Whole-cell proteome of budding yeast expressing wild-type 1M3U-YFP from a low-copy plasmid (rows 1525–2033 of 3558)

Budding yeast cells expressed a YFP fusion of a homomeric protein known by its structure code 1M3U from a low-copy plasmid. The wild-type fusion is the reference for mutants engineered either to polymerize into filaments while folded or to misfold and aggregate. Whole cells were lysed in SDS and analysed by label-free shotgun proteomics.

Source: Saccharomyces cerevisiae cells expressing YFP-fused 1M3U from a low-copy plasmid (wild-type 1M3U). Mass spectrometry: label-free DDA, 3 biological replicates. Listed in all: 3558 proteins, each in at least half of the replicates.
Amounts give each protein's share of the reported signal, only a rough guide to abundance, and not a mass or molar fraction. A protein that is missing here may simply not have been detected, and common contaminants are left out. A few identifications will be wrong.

rank	gene	share (ppm)
1525	WHI3	89
1526	RRP1	88
1527	PRE2	88
1528	LEO1	88
1529	ARF1	88
1530	KRR1	88
1531	SEC62	88
1532	TUB3	88
1533	COG4	87
1534	SUM1	87
1535	ISW2	87
1536	KEL3	87
1537	CDC55	87
1538	TSC10	87
1539	DPB4	87
1540	RPB5	87
1541	RPL24A	87
1542	PRP8	87
1543	SFT1	87
1544	RTF1	86
1545	SYH1	86
1546	RSC3	86
1547	RPC17	86
1548	UTP5	86
1549	HSM3	86
1550	GIM3	86
1551	REE1	86
1552	RPC53	86
1553	PGA2	86
1554	MYO4	86
1555	EFM4	86
1556	NAB6	86
1557	ITC1	86
1558	PMU1	85
1559	MOG1	85
1560	BUD27	85
1561	KAP120	85
1562	SLH1	85
1563	TMA46	85
1564	MTR10	85
1565	SIN4	85
1566	RSC2	85
1567	ALT2	85
1568	EPS1	85
1569	ACL4	85
1570	UTP6	85
1571	MRP51	85
1572	EHD3	84
1573	SEC6	84
1574	CRH1	84
1575	AST1	84
1576	MIA40	84
1577	NNR2	84
1578	YBR255C-A	84
1579	MOT2	84
1580	RRP42	84
1581	HAT1	84
1582	ALD3	84
1583	RBK1	84
1584	ALB1	83
1585	COX13	83
1586	GSY1	83
1587	MED4	83
1588	ARP8	83
1589	UBX4	83
1590	APM3	83
1591	RNA14	82
1592	IST2	82
1593	UTR2	82
1594	PUF3	82
1595	NUP116	82
1596	DYN2	82
1597	ECM31	82
1598	RRS1	82
1599	CAB4	82
1600	SRY1	82
1601	NOC4	82
1602	TIM8	82
1603	VPS29	82
1604	SDS24	82
1605	NUT1	82
1606	BPL1	82
1607	DSE4	81
1608	REH1	81
1609	DID4	81
1610	SUC2	81
1611	ENT1	81
1612	CIS3	81
1613	TAF12	81
1614	WHI2	81
1615	ACF2	81
1616	SEC2	81
1617	CTR86	81
1618	GDB1	80
1619	GLO2	80
1620	PIN3	80
1621	ERG8	80
1622	MRPL40	80
1623	TOS1	80
1624	YMR130W	80
1625	RPB7	80
1626	GDH2	80
1627	LSB3	80
1628	PTK2	80
1629	BOI2	80
1630	TOH1	80
1631	RQC1	80
1632	GLO1	80
1633	RIB5	79
1634	ERV29	79
1635	LCB4	79
1636	DUT1	79
1637	SSB1	79
1638	CTT1	79
1639	BET4	79
1640	PPH22	79
1641	PHO91	79
1642	MGR3	78
1643	YHI9	78
1644	MRPS5	78
1645	RPF2	78
1646	YRB30	78
1647	SEC5	78
1648	GCN3	78
1649	ALD2	78
1650	COX5B	78
1651	YPL245W	78
1652	MIC26	78
1653	JIP5	78
1654	PTA1	78
1655	COQ5	78
1656	PAM16	78
1657	NUC1	78
1658	SLT2	77
1659	MNN1	77
1660	NUP120	77
1661	UBX5	77
1662	HRK1	77
1663	DCP1	77
1664	TIM54	77
1665	SIS2	77
1666	YBL055C	77
1667	YOR283W	77
1668	MRPL19	77
1669	PAR32	77
1670	PAM1	77
1671	YIL002W-A	77
1672	YHR112C	77
1673	SNC2	76
1674	RPL42A	76
1675	MFT1	76
1676	CAB1	76
1677	GRX5	76
1678	RAD50	76
1679	WTM2	76
1680	SUB1	76
1681	FAB1	76
1682	SAP185	76
1683	NOP10	75
1684	RDH54	75
1685	DET1	75
1686	AIM24	75
1687	RPL31B	75
1688	DOT6	75
1689	IMP3	75
1690	YOR1	75
1691	OST5	75
1692	YBR053C	75
1693	SCY1	75
1694	MRP1	75
1695	FAT1	75
1696	SPT8	75
1697	YGR266W	74
1698	VPS24	74
1699	SPC2	74
1700	OLE1	74
1701	AKR1	74
1702	MRPL15	74
1703	RPC34	74
1704	TYW3	74
1705	DDR48	74
1706	LOS1	74
1707	LIP5	74
1708	TOR2	74
1709	YRB2	73
1710	ATP11	73
1711	BIM1	73
1712	RCM1	73
1713	RAD51	73
1714	YAP1	73
1715	FAR8	73
1716	GON7	73
1717	KIN1	73
1718	YPT31	73
1719	VPS27	73
1720	SAP155	73
1721	HIS2	73
1722	CHO1	73
1723	UBX7	72
1724	RSA4	72
1725	NVJ2	72
1726	PIN4	72
1727	RBA50	72
1728	ENT5	72
1729	BNA7	72
1730	AFG1	72
1731	CAB3	71
1732	GNP1	71
1733	ALG2	71
1734	OCA1	71
1735	UBP12	71
1736	TFG1	71
1737	LOA1	71
1738	MRX12	71
1739	BUR6	71
1740	SCP1	71
1741	SNU114	71
1742	DDP1	71
1743	PHO84	71
1744	UBP14	71
1745	REP1	71
1746	NCB2	70
1747	MMS2	70
1748	TLG2	70
1749	CHZ1	70
1750	COQ9	70
1751	INM1	70
1752	REP2	70
1753	VPS5	70
1754	YML082W	70
1755	ATP17	70
1756	NYV1	70
1757	MRPL4	70
1758	TAF9	69
1759	YNL208W	69
1760	AIM36	69
1761	CDC14	69
1762	SOP4	69
1763	GAA1	69
1764	YMR31	69
1765	DFR1	69
1766	HEL2	69
1767	NOC3	69
1768	ERG7	69
1769	RPS9A	69
1770	BUD3	69
1771	TRM112	69
1772	MSP1	69
1773	SWA2	69
1774	UBC9	69
1775	SGD1	69
1776	IAH1	68
1777	OPI10	68
1778	ALG9	68
1779	NUP49	68
1780	AMS1	68
1781	PAL1	68
1782	TIM11	68
1783	RSN1	68
1784	YGR017W	68
1785	DAP2	68
1786	YGL082W	68
1787	GAS5	68
1788	PAC10	68
1789	CDC34	68
1790	VRP1	68
1791	KTR6	68
1792	ADI1	68
1793	CTS1	68
1794	FYV8	67
1795	ERP2	67
1796	IVY1	67
1797	YNL035C	67
1798	CAF16	67
1799	GTS1	67
1800	ADD66	67
1801	RPL14B	67
1802	YGL159W	67
1803	CBP6	67
1804	FAA3	67
1805	SPT15	67
1806	MRPL50	67
1807	TDA3	67
1808	BNA4	67
1809	UTP23	67
1810	ARO10	67
1811	BDH1	67
1812	ITT1	67
1813	SNF2	67
1814	BNI1	66
1815	OCH1	66
1816	RFA2	66
1817	BUD21	66
1818	CWP1	66
1819	MPD1	66
1820	PRP22	66
1821	NTE1	66
1822	FAR10	66
1823	SNL1	66
1824	NOB1	66
1825	MSC3	66
1826	PAN2	66
1827	SKT5	65
1828	VTA1	65
1829	ELP4	65
1830	ARG8	65
1831	FCP1	65
1832	TYR1	65
1833	URE2	65
1834	HRB1	65
1835	HRR25	65
1836	ABD1	65
1837	RPP1B	65
1838	MRPL13	65
1839	VPS75	65
1840	MRPL17	65
1841	NCA2	65
1842	YGR111W	65
1843	ECT1	65
1844	TFB3	65
1845	SEC22	64
1846	PTC4	64
1847	RTC3	64
1848	GRX7	64
1849	OPI3	64
1850	TOR1	64
1851	YCK2	64
1852	RCY1	64
1853	FAL1	64
1854	FSH3	64
1855	PRI2	64
1856	AGE2	64
1857	RDL2	64
1858	TRZ1	64
1859	YDR061W	64
1860	REX4	64
1861	SPC110	63
1862	OTU2	63
1863	RAD3	63
1864	SUA5	63
1865	HEM14	63
1866	NMA1	63
1867	MRPL7	63
1868	YDL144C	63
1869	NUT2	63
1870	BET3	63
1871	BUD23	63
1872	VPS17	63
1873	RRP4	63
1874	SCS7	63
1875	BEM3	62
1876	ARE2	62
1877	SWI6	62
1878	UME1	62
1879	BUD20	62
1880	UTR1	62
1881	FSH2	62
1882	SMC4	62
1883	OSH3	62
1884	TAE1	62
1885	ARC40	62
1886	EFG1	61
1887	PEP5	61
1888	DAD3	61
1889	HXT3	61
1890	PIK1	61
1891	DBP6	61
1892	PSD1	61
1893	IST1	61
1894	YCK1	61
1895	MIC19	61
1896	RIO1	61
1897	SHE2	61
1898	DPH6	61
1899	GCN2	61
1900	PHA2	61
1901	HEM4	60
1902	LSM2	60
1903	RMD9	60
1904	ELF1	60
1905	FMN1	60
1906	RPL9B	60
1907	ADD37	60
1908	SRB4	60
1909	UTP25	60
1910	SMY1	60
1911	YLR413W	60
1912	VMA22	60
1913	LSM7	60
1914	AFG3	60
1915	HPR1	60
1916	GRX4	60
1917	CKS1	60
1918	HRD3	60
1919	TFS1	60
1920	BUG1	60
1921	SDH2	59
1922	LRP1	59
1923	PET123	59
1924	MOB1	59
1925	EMC4	59
1926	GET2	59
1927	PEX1	59
1928	YMR295C	59
1929	NCS2	59
1930	YBR242W	59
1931	YOS9	59
1932	RSM28	59
1933	YPT10	59
1934	BUD6	59
1935	NQM1	59
1936	GTB1	59
1937	MTF2	59
1938	HPA3	59
1939	TRL1	58
1940	BEM4	58
1941	PPH21	58
1942	MRPS8	58
1943	YER010C	58
1944	FPR4	58
1945	STE4	58
1946	CTF4	58
1947	RFC5	58
1948	PEP3	58
1949	EAP1	58
1950	PRP2	58
1951	NAS2	58
1952	ARH1	58
1953	PMT4	58
1954	YKL091C	58
1955	RNH70	57
1956	DUS1	57
1957	MUM2	57
1958	PDR15	57
1959	PRI1	57
1960	HXT2	57
1961	VAN1	57
1962	APS3	57
1963	SWD2	57
1964	DIP2	57
1965	VPS60	57
1966	LTP1	57
1967	PRS2	57
1968	SKG3	57
1969	MRPL1	57
1970	SBA1	56
1971	MNN10	56
1972	GNT1	56
1973	YSH1	56
1974	BOI1	56
1975	HFA1	56
1976	ZTA1	56
1977	SCH9	56
1978	PPA2	56
1979	TFA1	56
1980	HIF1	56
1981	TRM10	56
1982	YJR142W	56
1983	OPI1	56
1984	ASM4	56
1985	MGR1	56
1986	LEA1	56
1987	MRPS35	56
1988	KCS1	56
1989	RHO5	56
1990	RRP7	56
1991	TRS120	56
1992	TMA16	56
1993	RIM1	56
1994	RTC5	56
1995	YMR209C	56
1996	YER152C	55
1997	DIG1	55
1998	NOP53	55
1999	YHR127W	55
2000	MRPL20	55
2001	VTC5	55
2002	RRP14	55
2003	RFA3	55
2004	VHS3	55
2005	RPM2	55
2006	PAH1	55
2007	SIT4	55
2008	SCC4	55
2009	CDC31	55
2010	TCD1	55
2011	SMD1	55
2012	SSH1	55
2013	NPY1	55
2014	KAE1	55
2015	MAK3	55
2016	NUS1	54
2017	GPM2	54
2018	PBA1	54
2019	RIM2	54
2020	VHS2	54
2021	FBP26	54
2022	SRP21	54
2023	MRPS9	54
2024	RAM2	54
2025	BYE1	54
2026	YNL115C	54
2027	HMG2	54
2028	DPB2	54
2029	ATG42	54
2030	FAU1	54
2031	GCG1	54
2032	FDC1	54
2033	MSW1	54